== D-lactate dehydrogenase (SAUSA300_2496) in Staphylococcus aureus ==

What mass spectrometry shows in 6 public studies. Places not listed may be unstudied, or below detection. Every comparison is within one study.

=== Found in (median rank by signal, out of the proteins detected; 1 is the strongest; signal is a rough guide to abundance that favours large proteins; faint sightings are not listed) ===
cultured cells; no. 950 of 1500 (5 studies, 380 to 1200)

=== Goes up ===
cells of Staphylococcus aureus USA300 LAC grown in TSB | 6 h vs 3 h of growth | 1.7x (n=4)
cells of Staphylococcus aureus USA300 LAC grown in TSB | 16 h vs 3 h of growth | 1.8x (n=4)
Staphylococcus aureus JE2 (MRSA) cultures grown on agar | growth on bovine serum vs growth on BHI | 12x (n=5)
Staphylococcus aureus JE2 (MRSA) cultures grown on agar | growth in milk vs growth on BHI | 5.7x (n=5)

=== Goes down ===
Staphylococcus aureus USA300 Lac (JE2) cells | 6 µM L15 (5 h) vs DMSO | 2.4x (n=4)
Staphylococcus aureus JE2 (MRSA) cultures grown on agar | growth in milk vs growth on bovine serum | 2x (n=5)